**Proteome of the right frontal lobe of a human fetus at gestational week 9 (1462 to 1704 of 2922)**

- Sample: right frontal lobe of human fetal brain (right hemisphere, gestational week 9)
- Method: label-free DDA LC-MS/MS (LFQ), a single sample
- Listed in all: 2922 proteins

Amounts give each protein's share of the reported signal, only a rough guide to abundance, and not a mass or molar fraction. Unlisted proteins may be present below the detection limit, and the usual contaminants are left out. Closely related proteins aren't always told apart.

ACIN1 (Apoptotic chromatin condensation inducer in the nucleus): 94 ppm; LAP3 (Cytosol aminopeptidase): 94 ppm; SBDS (Ribosome maturation protein SBDS): 94 ppm; FXR1 (RNA-binding protein FXR1): 94 ppm; FSD1 (Fibronectin type III and SPRY domain-containing protein 1): 94 ppm; PYM1 (Partner of Y14 and mago): 94 ppm; CHMP5 (Charged multivesicular body protein 5): 94 ppm; DACH1 (Dachshund homolog 1): 94 ppm; ACO1 (Cytoplasmic aconitate hydratase): 94 ppm; QARS1 (Glutamine--tRNA ligase): 94 ppm; RTF1 (RNA polymerase-associated protein RTF1 homolog): 93 ppm; PAK1 (Serine/threonine-protein kinase PAK 1): 93 ppm; SNRPN/SNRPB (Small nuclear ribonucleoprotein-associated protein N): 93 ppm; RAB21 (Ras-related protein Rab-21): 93 ppm; MRPL12 (Large ribosomal subunit protein bL12m): 93 ppm; UBQLN4 (Ubiquilin-4): 93 ppm; NDUFA10 (NADH dehydrogenase [ubiquinone] 1 alpha subcomplex subunit 10, mitochondrial): 93 ppm; HNRNPLL (Heterogeneous nuclear ribonucleoprotein L-like): 93 ppm.
TPP2 (Tripeptidyl-peptidase 2): 93 ppm; HARS1 (Histidine--tRNA ligase, cytoplasmic): 93 ppm; MTREX (Exosome RNA helicase MTR4): 92 ppm; EEF1E1 (Eukaryotic translation elongation factor 1 epsilon-1): 92 ppm; PSME3 (Proteasome activator complex subunit 3): 92 ppm; USP24 (Ubiquitin carboxyl-terminal hydrolase 24): 92 ppm; ALDH2 (Aldehyde dehydrogenase, mitochondrial): 92 ppm; PIN4 (Peptidyl-prolyl cis-trans isomerase NIMA-interacting 4): 92 ppm; HSPA4L (Heat shock 70 kDa protein 4L): 92 ppm; NUP35 (Nucleoporin NUP35): 91 ppm; THUMPD1 (THUMP domain-containing protein 1): 91 ppm; ILVBL (2-hydroxyacyl-CoA lyase 2): 91 ppm; NDUFS2 (NADH dehydrogenase [ubiquinone] iron-sulfur protein 2, mitochondrial): 91 ppm; PGRMC2 (Membrane-associated progesterone receptor component 2): 91 ppm; LZIC (Protein LZIC): 91 ppm; GSTM1/GSTM4 (Glutathione S-transferase Mu 1): 91 ppm; CHMP6 (Charged multivesicular body protein 6): 91 ppm; PANK4 (4'-phosphopantetheine phosphatase): 91 ppm.
USP10 (Ubiquitin carboxyl-terminal hydrolase 10): 91 ppm; SUGP2 (SURP and G-patch domain-containing protein 2): 91 ppm; PSMD10 (26S proteasome non-ATPase regulatory subunit 10): 91 ppm; NUP98 (Nuclear pore complex protein Nup98-Nup96): 90 ppm; P4HA1 (Prolyl 4-hydroxylase subunit alpha-1): 90 ppm; CGGBP1 (CGG triplet repeat-binding protein 1): 90 ppm; AIF1L (Allograft inflammatory factor 1-like): 90 ppm; ARHGAP1 (Rho GTPase-activating protein 1): 90 ppm; BLVRB (Flavin reductase (NADPH)): 90 ppm; RER1 (Protein RER1): 90 ppm; PYCR1 (Pyrroline-5-carboxylate reductase 1, mitochondrial): 90 ppm; SKIC8 (Superkiller complex protein 8): 90 ppm; RPL35 (Large ribosomal subunit protein uL29): 90 ppm; LY6H (Lymphocyte antigen 6H): 90 ppm; COLEC12 (Collectin-12): 90 ppm; CAT (Catalase): 90 ppm; ATP6V1H (V-type proton ATPase subunit H): 90 ppm; COL6A1 (Collagen alpha-1(VI) chain): 89 ppm.
AASDHPPT (L-aminoadipate-semialdehyde dehydrogenase-phosphopantetheinyl transferase): 89 ppm; PLG (Plasminogen): 89 ppm; CADM1 (Cell adhesion molecule 1): 89 ppm; PRPF38A (Pre-mRNA-splicing factor 38A): 89 ppm; KNG1 (Kininogen-1): 89 ppm; LSAMP (Limbic system-associated membrane protein): 89 ppm; RAB11FIP1 (Rab11 family-interacting protein 1): 89 ppm; OCIAD2 (OCIA domain-containing protein 2): 89 ppm; HDGFL3 (Hepatoma-derived growth factor-related protein 3): 89 ppm; SSBP2/SSBP4 (Single-stranded DNA-binding protein 2): 89 ppm; ZYX (Zyxin): 89 ppm; GPX4 (Phospholipid hydroperoxide glutathione peroxidase GPX4): 89 ppm; SLC25A1 (Tricarboxylate transport protein, mitochondrial): 89 ppm; USP14 (Ubiquitin carboxyl-terminal hydrolase 14): 89 ppm; PTK7 (Inactive tyrosine-protein kinase 7): 89 ppm; ACADVL (Very long-chain specific acyl-CoA dehydrogenase, mitochondrial): 89 ppm; FAF2 (FAS-associated factor 2): 89 ppm; SLTM (SAFB-like transcription modulator): 88 ppm.
MCMBP (Mini-chromosome maintenance complex-binding protein): 88 ppm; NDUFV2 (NADH dehydrogenase [ubiquinone] flavoprotein 2, mitochondrial): 88 ppm; G6PD (Glucose-6-phosphate 1-dehydrogenase): 88 ppm; CTCF (Transcriptional repressor CTCF): 88 ppm; ADAR (Double-stranded RNA-specific adenosine deaminase): 88 ppm; ZEB2 (Zinc finger E-box-binding homeobox 2): 88 ppm; NCOA5 (Nuclear receptor coactivator 5): 88 ppm; ARF6 (ADP-ribosylation factor 6): 88 ppm; BTF3 (Transcription factor BTF3): 88 ppm; NUDT2 (Bis(5'-nucleosyl)-tetraphosphatase [asymmetrical]): 88 ppm; DDX21 (Nucleolar RNA helicase 2): 87 ppm; CARS1 (Cysteine--tRNA ligase, cytoplasmic): 87 ppm; PRKAR2B (cAMP-dependent protein kinase type II-beta regulatory subunit): 87 ppm; RAB35 (Ras-related protein Rab-35): 87 ppm; ARMC6 (Armadillo repeat-containing protein 6): 87 ppm; HDAC6 (Protein deacetylase HDAC6): 87 ppm; ALCAM (CD166 antigen): 87 ppm; UGGT1 (UDP-glucose:glycoprotein glucosyltransferase 1): 87 ppm.
SMC2 (Structural maintenance of chromosomes protein 2): 87 ppm; CPLX2 (Complexin-2): 87 ppm; TMOD3 (Tropomodulin-3): 87 ppm; PRPF31 (U4/U6 small nuclear ribonucleoprotein Prp31): 87 ppm; CLINT1 (Clathrin interactor 1): 87 ppm; CCDC88A (Girdin): 87 ppm; ATP1B3 (Sodium/potassium-transporting ATPase subunit beta-3): 86 ppm; XRN2 (5'-3' exoribonuclease 2): 86 ppm; NELFE (Negative elongation factor E): 86 ppm; PON2 (Serum paraoxonase/arylesterase 2): 86 ppm; CLIP2 (CAP-Gly domain-containing linker protein 2): 86 ppm; CHORDC1 (Cysteine and histidine-rich domain-containing protein 1): 86 ppm; KYAT3 (Kynurenine--oxoglutarate transaminase 3): 86 ppm; LSM6 (U6 snRNA-associated Sm-like protein LSm6): 86 ppm; NAGK (N-acetyl-D-glucosamine kinase): 86 ppm; NDUFA2 (NADH dehydrogenase [ubiquinone] 1 alpha subcomplex subunit 2): 86 ppm; CAMK2B (Calcium/calmodulin-dependent protein kinase type II subunit beta): 86 ppm; ATE1 (Arginyl-tRNA--protein transferase 1): 86 ppm.
COL12A1 (Collagen alpha-1(XII) chain): 85 ppm; DNM2 (Dynamin-2): 85 ppm; MTPAP (Poly(A) RNA polymerase, mitochondrial): 85 ppm; TBL1XR1 (F-box-like/WD repeat-containing protein TBL1XR1): 85 ppm; PHIP (PH-interacting protein): 85 ppm; DNAJB11 (DnaJ homolog subfamily B member 11): 85 ppm; AIFM1 (Apoptosis-inducing factor 1, mitochondrial): 85 ppm; NHLRC2 (NHL repeat-containing protein 2): 85 ppm; COPG2 (Coatomer subunit gamma-2): 85 ppm; PLRG1 (Pleiotropic regulator 1): 85 ppm; SEC16A (Protein transport protein Sec16A): 85 ppm; IST1 (IST1 homolog): 85 ppm; TSG101 (Tumor susceptibility gene 101 protein): 84 ppm; SEC62 (Translocation protein SEC62): 84 ppm; FAHD1 (Oxaloacetate tautomerase FAHD1, mitochondrial): 84 ppm; MYO5A (Unconventional myosin-Va): 84 ppm; KPNA6 (Importin subunit alpha-7): 84 ppm; UBLCP1 (Ubiquitin-like domain-containing CTD phosphatase 1): 84 ppm.
PBK (Lymphokine-activated killer T-cell-originated protein kinase): 84 ppm; AIP (AH receptor-interacting protein): 84 ppm; MECP2 (Methyl-CpG-binding protein 2): 84 ppm; CPSF7 (Cleavage and polyadenylation specificity factor subunit 7): 84 ppm; SCRIB (Protein scribble homolog): 84 ppm; CSTF2T (Cleavage stimulation factor subunit 2 tau variant): 84 ppm; DIAPH1 (Protein diaphanous homolog 1): 84 ppm; DLAT (Dihydrolipoyllysine-residue acetyltransferase component of pyruvate dehydrogenase complex, mitochondrial): 83 ppm; RHEB (GTP-binding protein Rheb): 83 ppm; PLAA (Phospholipase A-2-activating protein): 83 ppm; CRYZ (Quinone oxidoreductase): 83 ppm; DAZAP1 (DAZ-associated protein 1): 83 ppm; PAPSS1 (Bifunctional 3'-phosphoadenosine 5'-phosphosulfate synthase 1): 83 ppm; PSMD14 (26S proteasome non-ATPase regulatory subunit 14): 83 ppm; DCAF7 (DDB1- and CUL4-associated factor 7): 83 ppm; SRSF10 (Serine/arginine-rich splicing factor 10): 83 ppm; HINT2 (Adenosine 5'-monophosphoramidase HINT2): 83 ppm; MTCL3 (Microtubule cross-linking factor 3): 83 ppm.
COPG1 (Coatomer subunit gamma-1): 83 ppm; MAVS (Mitochondrial antiviral-signaling protein): 83 ppm; PTPRF (Receptor-type tyrosine-protein phosphatase F): 83 ppm; LSM14A (Protein LSM14 homolog A): 83 ppm; LAMTOR2 (Ragulator complex protein LAMTOR2): 82 ppm; PDXK (Pyridoxal kinase): 82 ppm; DDX42 (ATP-dependent RNA helicase DDX42): 82 ppm; SON (Protein SON): 82 ppm; RSL1D1 (Ribosomal L1 domain-containing protein 1): 82 ppm; SNX12 (Sorting nexin-12): 82 ppm; CRK (Adapter molecule crk): 82 ppm; SRPK2 (SRSF protein kinase 2): 82 ppm; CHMP1A (Charged multivesicular body protein 1a): 82 ppm; NXN (Nucleoredoxin): 82 ppm; ZNF326 (DBIRD complex subunit ZNF326): 82 ppm; HAGH (Hydroxyacylglutathione hydrolase, mitochondrial): 81 ppm; RNF40 (E3 ubiquitin-protein ligase BRE1B): 81 ppm; UFD1 (Ubiquitin recognition factor in ER-associated degradation protein 1): 81 ppm.
NBEA (Neurobeachin): 81 ppm; SYVN1 (E3 ubiquitin-protein ligase synoviolin): 81 ppm; UBA6 (Ubiquitin-like modifier-activating enzyme 6): 81 ppm; TMOD2 (Tropomodulin-2): 80 ppm; USP39 (Ubiquitin carboxyl-terminal hydrolase 39): 80 ppm; ETF1 (Eukaryotic peptide chain release factor subunit 1): 80 ppm; SERPINC1 (Antithrombin-III): 80 ppm; PPIL3 (Peptidyl-prolyl cis-trans isomerase-like 3): 80 ppm; SEPHS1 (Selenide, water dikinase 1): 80 ppm; COPS7B (COP9 signalosome complex subunit 7b): 80 ppm; GNG10 (Guanine nucleotide-binding protein G(I)/G(S)/G(O) subunit gamma-10): 80 ppm; TJP1 (Tight junction protein 1): 80 ppm; JAM3 (Junctional adhesion molecule C): 79 ppm; PPP6R3 (Serine/threonine-protein phosphatase 6 regulatory subunit 3): 79 ppm; SEC31A (Protein transport protein Sec31A): 79 ppm; ILKAP (Integrin-linked kinase-associated serine/threonine phosphatase 2C): 79 ppm; PNP (Purine nucleoside phosphorylase): 79 ppm; ERLIN1 (Erlin-1): 79 ppm.
WDR48 (WD repeat-containing protein 48): 79 ppm; NOVA1 (RNA-binding protein Nova-1): 79 ppm; UHRF1 (E3 ubiquitin-protein ligase UHRF1): 79 ppm; CMAS (N-acylneuraminate cytidylyltransferase): 79 ppm; HPRT1 (Hypoxanthine-guanine phosphoribosyltransferase): 79 ppm; SLC16A1 (Monocarboxylate transporter 1): 79 ppm; DCC (Netrin receptor DCC): 79 ppm; BOLA2 (BolA-like protein 2): 79 ppm; LSS (Lanosterol synthase): 79 ppm; SNX1 (Sorting nexin-1): 78 ppm; ISLR (Immunoglobulin superfamily containing leucine-rich repeat protein): 78 ppm; WASL (Actin nucleation-promoting factor WASL): 78 ppm; ASAP2 (Arf-GAP with SH3 domain, ANK repeat and PH domain-containing protein 2): 78 ppm; SERPINA6 (Corticosteroid-binding globulin): 78 ppm; PPP2R5E (Serine/threonine-protein phosphatase 2A 56 kDa regulatory subunit epsilon isoform): 78 ppm; MLEC (Malectin): 78 ppm; ARID1A (AT-rich interactive domain-containing protein 1A): 78 ppm; CNPY2 (Protein canopy homolog 2): 78 ppm.
MYO6 (Unconventional myosin-VI): 78 ppm; GSTO1 (Glutathione S-transferase omega-1): 78 ppm; ETFB (Electron transfer flavoprotein subunit beta): 78 ppm; SORBS1 (Sorbin and SH3 domain-containing protein 1): 78 ppm; CPSF1 (Cleavage and polyadenylation specificity factor subunit 1): 78 ppm; ATXN7L3B (Ataxin-7-like protein 3B): 77 ppm; CNOT1 (CCR4-NOT transcription complex subunit 1): 77 ppm; MPPED2 (Metallophosphoesterase MPPED2): 77 ppm; ARL6IP5 (PRA1 family protein 3): 77 ppm; CDKN2AIP (CDKN2A-interacting protein): 77 ppm; GNAI1 (Guanine nucleotide-binding protein G(i) subunit alpha-1): 77 ppm; STX1B (Syntaxin-1B): 77 ppm; ALDH16A1 (Aldehyde dehydrogenase family 16 member A1): 77 ppm; CTNNA2 (Catenin alpha-2): 77 ppm; PFDN4 (Prefoldin subunit 4): 77 ppm; IRF2BP2 (Interferon regulatory factor 2-binding protein 2): 77 ppm; MAD2L1 (Mitotic spindle assembly checkpoint protein MAD2A): 77 ppm; GDAP1 (Ganglioside-induced differentiation-associated protein 1): 77 ppm.
GPHN (Gephyrin): 77 ppm; FLOT1 (Flotillin-1): 77 ppm; ACACA (Acetyl-CoA carboxylase 1): 77 ppm; USP9X (Ubiquitin carboxyl-terminal hydrolase 9X): 77 ppm; SUCLG2 (Succinate--CoA ligase [GDP-forming] subunit beta, mitochondrial): 77 ppm; PPP1CA (Serine/threonine-protein phosphatase PP1-alpha catalytic subunit): 77 ppm; MAPRE3 (Microtubule-associated protein RP/EB family member 3): 77 ppm; PRPSAP2 (Phosphoribosyl pyrophosphate synthase-associated protein 2): 77 ppm; MYG1 (MYG1 exonuclease): 77 ppm; PAXX (Protein PAXX): 77 ppm; TXLNA (Alpha-taxilin): 76 ppm; CTPS2 (CTP synthase 2): 76 ppm; L1CAM (Neural cell adhesion molecule L1): 76 ppm; DDX46 (Probable ATP-dependent RNA helicase DDX46): 76 ppm; CISD2 (CDGSH iron-sulfur domain-containing protein 2): 76 ppm; KIF1A (Kinesin-like protein KIF1A): 76 ppm; TERF2IP (Telomeric repeat-binding factor 2-interacting protein 1): 76 ppm; PTPN11 (Tyrosine-protein phosphatase non-receptor type 11): 76 ppm.
UPF1 (Regulator of nonsense transcripts 1): 76 ppm; SERPING1 (Plasma protease C1 inhibitor): 76 ppm; SMAD2 (Mothers against decapentaplegic homolog 2): 75 ppm; EIF4G2 (Eukaryotic translation initiation factor 4 gamma 2): 75 ppm; PRRT2 (Proline-rich transmembrane protein 2): 75 ppm; NDUFA5 (NADH dehydrogenase [ubiquinone] 1 alpha subcomplex subunit 5): 75 ppm; NFASC (Neurofascin): 75 ppm; RAD23A (UV excision repair protein RAD23 homolog A): 75 ppm; EIF5B (Eukaryotic translation initiation factor 5B): 75 ppm.